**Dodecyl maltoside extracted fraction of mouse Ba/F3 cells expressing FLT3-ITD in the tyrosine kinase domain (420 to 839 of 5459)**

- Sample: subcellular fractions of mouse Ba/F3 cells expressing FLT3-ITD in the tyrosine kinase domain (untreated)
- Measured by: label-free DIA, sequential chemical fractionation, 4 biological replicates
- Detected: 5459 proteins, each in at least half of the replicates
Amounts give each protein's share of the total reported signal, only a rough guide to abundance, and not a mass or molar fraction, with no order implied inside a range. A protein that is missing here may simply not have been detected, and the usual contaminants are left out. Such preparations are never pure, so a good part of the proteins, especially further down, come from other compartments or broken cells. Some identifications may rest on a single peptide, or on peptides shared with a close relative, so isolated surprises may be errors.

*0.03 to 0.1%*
Gene	Protein name
Abcb7	Iron-sulfur clusters transporter ABCB7, mitochondrial
Acsl5	Long-chain-fatty-acid--CoA ligase 5
Adgrg1	Adhesion G-protein coupled receptor G1
Afg3l2	Mitochondrial inner membrane m-AAA protease component AFG3L2
Arl6ip5	PRA1 family protein 3
Armc10	Armadillo repeat-containing protein 10
Atp6v1a	V-type proton ATPase catalytic subunit A
Bak1	Bcl-2 homologous antagonist/killer
Bcap31	B-cell receptor-associated protein 31
Bckdha	2-oxoisovalerate dehydrogenase subunit alpha, mitochondrial
Bckdhb	2-oxoisovalerate dehydrogenase subunit beta, mitochondrial
Bnip3	BCL2/adenovirus E1B 19 kDa protein-interacting protein 3
Bola1	BolA-like protein 1
Bphl	Serine hydrolase BPHL
Bri3bp	BRI3-binding protein
Cbln4	Cerebellin-4
Cdc42	Cell division control protein 42 homolog
Cept1	Choline/ethanolaminephosphotransferase 1
Chchd3	MICOS complex subunit Mic19
Clpx	ATP-dependent clpX-like chaperone, mitochondrial
Comtd1	Catechol O-methyltransferase domain-containing protein 1
Coq9	Ubiquinone biosynthesis protein COQ9, mitochondrial
Cox6b1	Cytochrome c oxidase subunit 6B1
Cpox	Oxygen-dependent coproporphyrinogen-III oxidase, mitochondrial
Cyp20a1	Cytochrome P450 20A1
Cyp51a1	Lanosterol 14-alpha demethylase
Dad1	Dolichyl-diphosphooligosaccharide--protein glycosyltransferase subunit DAD1
Dars2	Aspartate--tRNA ligase, mitochondrial
Decr1	2,4-dienoyl-CoA reductase [(3E)-enoyl-CoA-producing], mitochondrial
Dhcr24	Delta(24)-sterol reductase
Dhx9	ATP-dependent RNA helicase A
Dpm3	Dolichol-phosphate mannosyltransferase subunit 3
Ech1	Delta(3,5)-Delta(2,4)-dienoyl-CoA isomerase, mitochondrial
Eef2	Elongation factor 2
Endod1	Endonuclease domain-containing 1 protein
Eno1	Alpha-enolase
Erlin2	Erlin-2
Fads1	Acyl-CoA (8-3)-desaturase
Fads2	Acyl-CoA 6-desaturase
Fdx1	Adrenodoxin, mitochondrial
Fdxr	NADPH:adrenodoxin oxidoreductase, mitochondrial
Fis1	Mitochondrial fission 1 protein
Fmc1	Protein FMC1 homolog
Fth1	Ferritin heavy chain
Galnt1	Polypeptide N-acetylgalactosaminyltransferase 1
Ganab	Neutral alpha-glucosidase AB
Ghitm	Growth hormone-inducible transmembrane protein
Golm1	Golgi membrane protein 1
Gorasp2	Golgi reassembly-stacking protein 2
Hibch	3-hydroxyisobutyryl-CoA hydrolase, mitochondrial
Hint2	Adenosine 5'-monophosphoramidase HINT2
Hm13	Signal peptide peptidase
Hmgcl	Hydroxymethylglutaryl-CoA lyase, mitochondrial
Hmox1	Heme oxygenase 1
Hnrnpdl	Heterogeneous nuclear ribonucleoprotein D-like
Hnrnph1	Heterogeneous nuclear ribonucleoprotein H
Htra2	Serine protease HTRA2, mitochondrial
Ide	Insulin-degrading enzyme
Isca2	Iron-sulfur cluster assembly 2 homolog, mitochondrial
Kyat3	Kynurenine--oxoglutarate transaminase 3
Lamtor5	Ragulator complex protein LAMTOR5
Lnpep	Leucyl-cystinyl aminopeptidase
Lnpk	Endoplasmic reticulum junction formation protein lunapark
Mp68	
Mpst	3-mercaptopyruvate sulfurtransferase
Mrpl11	Large ribosomal subunit protein uL11m
Mrpl13	Large ribosomal subunit protein uL13m
Mrpl16	Large ribosomal subunit protein uL16m
Mrpl17	Large ribosomal subunit protein bL17m
Mrpl18	Large ribosomal subunit protein uL18m
Mrpl20	Large ribosomal subunit protein bL20m
Mrpl21	Large ribosomal subunit protein bL21m
Mrpl22	Large ribosomal subunit protein uL22m
Mrpl23	Large ribosomal subunit protein uL23m
Mrpl34	Large ribosomal subunit protein bL34m
Mrpl4	Large ribosomal subunit protein uL4m
Mrpl40	Large ribosomal subunit protein mL40
Mrpl45	Large ribosomal subunit protein mL45
Mrpl49	Large ribosomal subunit protein mL49
Mrpl58	Large ribosomal subunit protein mL62
Mrpl9	Large ribosomal subunit protein bL9m
Mrps16	Small ribosomal subunit protein bS16m
Mrps17	Small ribosomal subunit protein uS17m
Mrps18a	Large ribosomal subunit protein mL66
Mrps2	Small ribosomal subunit protein uS2m
Mrps26	Small ribosomal subunit protein mS26
Mrps30	Large ribosomal subunit protein mL65
Mrps7	Small ribosomal subunit protein uS7m
Mtx1	Metaxin-1
Muc13	Mucin-13
Mybbp1a	Myb-binding protein 1A
Naxe	NAD(P)H-hydrate epimerase
Ndufa12	NADH dehydrogenase [ubiquinone] 1 alpha subcomplex subunit 12
Ndufa5	NADH dehydrogenase [ubiquinone] 1 alpha subcomplex subunit 5
Ndufc2	NADH dehydrogenase [ubiquinone] 1 subunit C2
Ndufs2	NADH dehydrogenase [ubiquinone] iron-sulfur protein 2, mitochondrial
Ndufs4	NADH dehydrogenase [ubiquinone] iron-sulfur protein 4, mitochondrial
Nipsnap1	Protein NipSnap homolog 1
Nomo1	BOS complex subunit NOMO1
Nsdhl	Sterol-4-alpha-carboxylate 3-dehydrogenase, decarboxylating
Osbpl8	Oxysterol-binding protein-related protein 8
Ostc	Oligosaccharyltransferase complex subunit OSTC
P4ha1	Prolyl 4-hydroxylase subunit alpha-1
Park7	Parkinson disease protein 7 homolog
Pcbp2	Poly(rC)-binding protein 2
Pdk1	[Pyruvate dehydrogenase (acetyl-transferring)] kinase isozyme 1, mitochondrial
Pecam1	Platelet endothelial cell adhesion molecule
Pgam1	Phosphoglycerate mutase 1
Pgk1	Phosphoglycerate kinase 1
Plp2	Proteolipid protein 2
Ppib	Peptidyl-prolyl cis-trans isomerase B
Preb	Guanine nucleotide-exchange factor SEC12
Ptcd3	Small ribosomal subunit protein mS39
Ptgs1	Prostaglandin G/H synthase 1
Ptpn1	Tyrosine-protein phosphatase non-receptor type 1
Rab5a	Ras-related protein Rab-5A
Rap1a	Ras-related protein Rap-1A
Rdh11	Retinol dehydrogenase 11
Rpl10	Large ribosomal subunit protein uL16
Rpl18a	Large ribosomal subunit protein eL20
Rpl22l1	Ribosomal protein eL22-like 1
Rpl32	Large ribosomal subunit protein eL32
Rpl34	Large ribosomal subunit protein eL34
Rpl35	Large ribosomal subunit protein uL29
Rpl35a	Large ribosomal subunit protein eL33
Rpl9	Large ribosomal subunit protein uL6
Rps15	Small ribosomal subunit protein uS19
Rps23	Small ribosomal subunit protein uS12
Rps24	Small ribosomal subunit protein eS24
Rrbp1	Ribosome-binding protein 1
Rttn	Rotatin
Sacm1l	Phosphatidylinositol-3-phosphatase SAC1
Sec61a1	Protein transport protein Sec61 subunit alpha isoform 1
Serbp1	SERPINE1 mRNA-binding protein 1
Slc1a5	Neutral amino acid transporter B(0)
Slc35b2	Adenosine 3'-phospho 5'-phosphosulfate transporter 1
Slc7a1	High affinity cationic amino acid transporter 1
Slc7a5	Large neutral amino acids transporter small subunit 1
Spn	Leukosialin
Srsf3	Serine/arginine-rich splicing factor 3
Srsf7	Serine/arginine-rich splicing factor 7
Ssb	Lupus La protein homolog
Stt3b	Dolichyl-diphosphooligosaccharide--protein glycosyltransferase subunit STT3B
Stx12	Syntaxin-12
Taco1	Translational activator of cytochrome c oxidase 1
Tagln2	Transgelin-2
Tapbp	Tapasin
Tbrg4	FAST kinase domain-containing protein 4
Tecr	Very-long-chain enoyl-CoA reductase
Tfrc	Transferrin receptor protein 1
Them6	Protein THEM6
Timm13	Mitochondrial import inner membrane translocase subunit Tim13
Timm17b	Mitochondrial import inner membrane translocase subunit Tim17-B
Tmco1	Calcium load-activated calcium channel
Tmed4	Transmembrane emp24 domain-containing protein 4
Tmem14c	Transmembrane protein 14C
Tmem160	Transmembrane protein 160
Tmem205	Transmembrane protein 205
Tmem33	Transmembrane protein 33
Tmpo	
Tmx4	Thioredoxin-related transmembrane protein 4
Tpi1	Triosephosphate isomerase
Txn	Thioredoxin
Txn2	Thioredoxin, mitochondrial
Ube2j1	Ubiquitin-conjugating enzyme E2 J1
Uqcr11	Cytochrome b-c1 complex subunit 10
Vapb	Vesicle-associated membrane protein-associated protein B
Yipf3	Protein YIPF3
Yme1l1	ATP-dependent zinc metalloprotease YME1L1
Ywhaz	14-3-3 protein zeta/delta
Zadh2	

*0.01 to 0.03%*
Symbol	Protein name
Aars2	Alanine--tRNA ligase, mitochondrial
Abcc1	Multidrug resistance-associated protein 1
Abhd11	sn-1-specific diacylglycerol lipase ABHD11
Acad8	Isobutyryl-CoA dehydrogenase, mitochondrial
Acadsb	Short/branched chain specific acyl-CoA dehydrogenase, mitochondrial
Acp6	Lysophosphatidic acid phosphatase type 6
Adam10	Disintegrin and metalloproteinase domain-containing protein 10
Agps	Alkyldihydroxyacetonephosphate synthase, peroxisomal
Akap1	A-kinase anchor protein 1, mitochondrial
Alas1	5-aminolevulinate synthase, non-specific, mitochondrial
Aldh4a1	Delta-1-pyrroline-5-carboxylate dehydrogenase, mitochondrial
Alg5	Dolichyl-phosphate beta-glucosyltransferase
Alyref	THO complex subunit 4
Amfr	E3 ubiquitin-protein ligase AMFR
Anxa2	Annexin A2
Arl8b	ADP-ribosylation factor-like protein 8B
Atp13a1	Endoplasmic reticulum transmembrane helix translocase
Atp6ap1	V-type proton ATPase subunit S1
Atp6ap2	Renin receptor
Atp6v1b2	V-type proton ATPase subunit B, brain isoform
Atp6v1e1	V-type proton ATPase subunit E 1
Atp6v1f	V-type proton ATPase subunit F
Atpaf2	ATP synthase mitochondrial F1 complex assembly factor 2
Aup1	Lipid droplet-regulating VLDL assembly factor AUP1
B2m	Beta-2-microglobulin
B4galnt1	Beta-1,4 N-acetylgalactosaminyltransferase 1
Banf1	Barrier-to-autointegration factor
Bckdk	Branched-chain alpha-ketoacid dehydrogenase kinase
Bnip1	Vesicle transport protein SEC20
Cbx1	Chromobox protein homolog 1
Cbx3	Chromobox protein homolog 3
Ccdc47	PAT complex subunit CCDC47
Ccdc58	
Cd48	CD48 antigen
Cdc37	Hsp90 co-chaperone Cdc37
Cfl1	Cofilin-1
Clint1	Clathrin interactor 1
Clpb	Mitochondrial disaggregase
Clta	Clathrin light chain A
Cnih4	Protein cornichon homolog 4
Comt	Catechol O-methyltransferase
Coq4	Ubiquinone biosynthesis protein COQ4 homolog, mitochondrial
Cox15	Heme A synthase COX15
Cox20	Cytochrome c oxidase assembly protein COX20, mitochondrial
Cox7c	Cytochrome c oxidase subunit 7C, mitochondrial
Cpd	Carboxypeptidase D
Cpt1a	Carnitine O-palmitoyltransferase 1, liver isoform
Csf2rb	Cytokine receptor common subunit beta
Csgalnact2	Chondroitin sulfate N-acetylgalactosaminyltransferase 2
Ctsb	Cathepsin B
Ctsc	Dipeptidyl peptidase 1
Ctsz	Cathepsin Z
Cybc1	Cytochrome b-245 chaperone 1
Cyp11a1	Cholesterol side-chain cleavage enzyme, mitochondrial
D2hgdh	D-2-hydroxyglutarate dehydrogenase, mitochondrial
Dbt	Lipoamide acyltransferase component of branched-chain alpha-keto acid dehydrogenase complex, mitochondrial
Ddx39a	ATP-dependent RNA helicase DDX39A
Ddx39b	Spliceosome RNA helicase Ddx39b
Derl1	Derlin-1
Dglucy	D-glutamate cyclase, mitochondrial
Dguok	Deoxyguanosine kinase, mitochondrial
Dhodh	Dihydroorotate dehydrogenase (quinone), mitochondrial
Dnajc19	Mitochondrial import inner membrane translocase subunit TIM14
Dtymk	Thymidylate kinase
Eef1g	Elongation factor 1-gamma
Efcab14	EF-hand calcium-binding domain-containing protein 14
Eif5a	Eukaryotic translation initiation factor 5A-1
Emc1	ER membrane protein complex subunit 1
Emc2	ER membrane protein complex subunit 2
Emc4	ER membrane protein complex subunit 4
Emd	Emerin
Emilin2	EMILIN-2
Epb41	Protein 4.1
Ergic1	Endoplasmic reticulum-Golgi intermediate compartment protein 1
Ergic3	Endoplasmic reticulum-Golgi intermediate compartment protein 3
Ero1a	ERO1-like protein alpha
Erp44	Endoplasmic reticulum resident protein 44
Esyt2	Extended synaptotagmin-2
Fam136a	Protein FAM136A
Fam49b	
Fcer1g	High affinity immunoglobulin epsilon receptor subunit gamma
Fdx2	Ferredoxin-2, mitochondrial
Fkbp2	Peptidyl-prolyl cis-trans isomerase FKBP2
Gadd45gip1	Large ribosomal subunit protein mL64
Galnt7	N-acetylgalactosaminyltransferase 7
Gars	
Gatad1	GATA zinc finger domain-containing protein 1
Glb1	Beta-galactosidase
Glod4	Glyoxalase domain-containing protein 4
Gnas	
Golga5	Golgin subfamily A member 5
Gpaa1	GPI-anchor transamidase component GPAA1
Grpel2	GrpE protein homolog 2, mitochondrial
Gsr	Glutathione reductase, mitochondrial
Gtf2f2	General transcription factor IIF subunit 2
Gusb	Beta-glucuronidase
Gzmb	Granzyme B(G,H)
H2-D1	
Hdhd5	Haloacid dehalogenase-like hydrolase domain-containing 5
Hist1h1b	
Hk1	Hexokinase-1
Hnrnpr	
Hscb	Iron-sulfur cluster co-chaperone protein HscB
Iap	
Iscu	Iron-sulfur cluster assembly enzyme ISCU
Isoc2a	Isochorismatase domain-containing protein 2A
Itgb5	Integrin beta-5
Itgb6	Integrin beta-6
Lamtor1	Ragulator complex protein LAMTOR1
Lbr	Delta(14)-sterol reductase LBR
Lcp1	Plastin-2
Lias	Lipoyl synthase, mitochondrial
Lrmp	
Lss	Lanosterol synthase
Lyrm4	LYR motif-containing protein 4
Magt1	Dolichyl-diphosphooligosaccharide--protein glycosyltransferase subunit MAGT1
Man2a1	Alpha-mannosidase 2
Man2b1	Lysosomal alpha-mannosidase
Map3k5	Mitogen-activated protein kinase kinase kinase 5
Mar-02	
Matr3	Matrin-3
Mcu	Calcium uniporter protein, mitochondrial
Mecr	Enoyl-[acyl-carrier-protein] reductase, mitochondrial
Mfsd10	Major facilitator superfamily domain-containing protein 10
Mgst2	Microsomal glutathione S-transferase 2
Mia2	Melanoma inhibitory activity protein 2
Mmut	Methylmalonyl-CoA mutase, mitochondrial
Mrpl1	Large ribosomal subunit protein uL1m
Mrpl15	Large ribosomal subunit protein uL15m
Mrpl19	Large ribosomal subunit protein bL19m
Mrpl2	Large ribosomal subunit protein uL2m
Mrpl28	Large ribosomal subunit protein bL28m
Mrpl30	Large ribosomal subunit protein uL30m
Mrpl32	Large ribosomal subunit protein bL32m
Mrpl43	Large ribosomal subunit protein mL43
Mrpl47	Large ribosomal subunit protein uL29m
Mrpl48	Large ribosomal subunit protein mL48
Mrpl53	Large ribosomal subunit protein mL53
Mrpl55	Large ribosomal subunit protein mL55
Mrps10	Small ribosomal subunit protein uS10m
Mrps14	Small ribosomal subunit protein uS14m
Mrps18b	Small ribosomal subunit protein mS40
Mrps25	Small ribosomal subunit protein mS25
Mrps31	Small ribosomal subunit protein mS31
Mrps33	Small ribosomal subunit protein mS33
Mrps35	Small ribosomal subunit protein mS35
Mrps5	Small ribosomal subunit protein uS5m
Mtatp8	ATP synthase F(0) complex subunit 8
Mtif2	Translation initiation factor IF-2, mitochondrial
Nadk2	NAD kinase 2, mitochondrial
Nagpa	N-acetylglucosamine-1-phosphodiester alpha-N-acetylglucosaminidase
Napg	Gamma-soluble NSF attachment protein
Ncln	BOS complex subunit NCLN
Ndufa10	NADH dehydrogenase [ubiquinone] 1 alpha subcomplex subunit 10, mitochondrial
Ndufa6	NADH dehydrogenase [ubiquinone] 1 alpha subcomplex subunit 6
Ndufa7	NADH dehydrogenase [ubiquinone] 1 alpha subcomplex subunit 7
Ndufb4	NADH dehydrogenase [ubiquinone] 1 beta subcomplex subunit 4
Ndufb6	NADH dehydrogenase [ubiquinone] 1 beta subcomplex subunit 6
Ndufb7	NADH dehydrogenase [ubiquinone] 1 beta subcomplex subunit 7
Ndufb8	NADH dehydrogenase [ubiquinone] 1 beta subcomplex subunit 8, mitochondrial
Ndufs6	NADH dehydrogenase [ubiquinone] iron-sulfur protein 6, mitochondrial
Ndufv3	NADH dehydrogenase [ubiquinone] flavoprotein 3, mitochondrial
Nfs1	Cysteine desulfurase
Nolc1	Nucleolar and coiled-body phosphoprotein 1
Nptn	Neuroplastin
Nup210	Nuclear pore membrane glycoprotein 210
Ociad1	OCIA domain-containing protein 1
Os9	Protein OS-9
Oxa1l	Mitochondrial inner membrane protein OXA1L
Pa2g4	Proliferation-associated protein 2G4
Palm	Paralemmin-1
Pcbp1	Poly(rC)-binding protein 1
Pcyox1	Prenylcysteine oxidase 1
Pcyox1l	Prenylcysteine oxidase 1-like
Pdhx	Pyruvate dehydrogenase protein X component, mitochondrial
Pdp2	[Pyruvate dehydrogenase [acetyl-transferring]]-phosphatase 2, mitochondrial
Pex14	Peroxisomal membrane protein PEX14
Pgam5	Serine/threonine-protein phosphatase PGAM5, mitochondrial
Pigk	GPI-anchor transamidase
Pigs	GPI-anchor transamidase component PIGS
Plscr1	Phospholipid scramblase 1
Pnpt1	Polyribonucleotide nucleotidyltransferase 1, mitochondrial
Poldip2	Polymerase delta-interacting protein 2
Prkcsh	Glucosidase 2 subunit beta
Psap	Prosaposin
Rab32	Ras-related protein Rab-32
Rab35	Ras-related protein Rab-35
Rab5b	Ras-related protein Rab-5B
Rab8b	Ras-related protein Rab-8B
Raly	RNA-binding protein Raly
Rars2	Probable arginine--tRNA ligase, mitochondrial
Rbm39	RNA-binding protein 39
Rer1	Protein RER1
Rexo2	Oligoribonuclease, mitochondrial
Rhoa	Transforming protein RhoA
Rhot2	Mitochondrial Rho GTPase 2
Rida	2-iminobutanoate/2-iminopropanoate deaminase
Rmdn1	Regulator of microtubule dynamics protein 1
Rps27	Small ribosomal subunit protein eS27
Rps27a	Ubiquitin-ribosomal protein eS31 fusion protein
Rps27l	Small ribosomal subunit protein eS27-like
Samm50	Sorting and assembly machinery component 50 homolog
Sars2	Serine--tRNA ligase, mitochondrial
Scamp3	Secretory carrier-associated membrane protein 3
Scfd1	Sec1 family domain-containing protein 1
Sco2	Protein SCO2 homolog, mitochondrial
Scp2	Sterol carrier protein 2
Sdhd	Succinate dehydrogenase [ubiquinone] cytochrome b small subunit, mitochondrial
Sec11a	Signal peptidase complex catalytic subunit SEC11A
Sec62	Translocation protein SEC62
Sec63	Translocation protein SEC63 homolog
Snrpd2	Small nuclear ribonucleoprotein Sm D2
Snrpd3	Small nuclear ribonucleoprotein Sm D3
Sos1	Son of sevenless homolog 1
Spcs1	Signal peptidase complex subunit 1
Sptlc1	Serine palmitoyltransferase 1
Srsf2	Serine/arginine-rich splicing factor 2
Ssbp1	Single-stranded DNA-binding protein, mitochondrial
Stim1	Stromal interaction molecule 1
Stx7	Syntaxin-7
Tap1	Antigen peptide transporter 1
Tap2	Antigen peptide transporter 2
Tbxas1	Thromboxane-A synthase
Tex264	Testis-expressed protein 264 homolog
Timm22	Mitochondrial import inner membrane translocase subunit Tim22
Tm9sf1	Transmembrane 9 superfamily member 1
Tmem11	Transmembrane protein 11, mitochondrial
Tmem19	Transmembrane protein 19
Tmem230	Transmembrane protein 230
Tmem87a	Transmembrane protein 87A
Tmx2	Thioredoxin-related transmembrane protein 2
Tomm7	Mitochondrial import receptor subunit TOM7 homolog
Tor1aip1	Torsin-1A-interacting protein 1
Tra2b	Transformer-2 protein homolog beta
Trcg1	Taste receptor cell protein 1
Trim28	Transcription intermediary factor 1-beta
Trnt1	CCA tRNA nucleotidyltransferase 1, mitochondrial
Tspo	Translocator protein
Ubac2	Ubiquitin-associated domain-containing protein 2
Ube4a	Ubiquitin conjugation factor E4 A
Ubxn4	UBX domain-containing protein 4
Ufsp2	Ufm1-specific protease 2
Vamp4	Vesicle-associated membrane protein 4
Vat1	Synaptic vesicle membrane protein VAT-1 homolog
Vmp1	Vacuole membrane protein 1
Yipf4	Protein YIPF4
Yipf5	Protein YIPF5
Ywhae	14-3-3 protein epsilon
Ywhag	14-3-3 protein gamma